== Casein kinase I isoform gamma-1 (CSNK1G1) in Bos taurus ==

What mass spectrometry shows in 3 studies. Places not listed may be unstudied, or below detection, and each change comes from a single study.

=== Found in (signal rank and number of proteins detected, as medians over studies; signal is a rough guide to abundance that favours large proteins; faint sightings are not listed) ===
  sperm; rank 700 of 2500 (1 study)
  myoblasts; rank 2800 of 4800 (1 study)
  granulosa cells; rank 2800 of 4100 (1 study)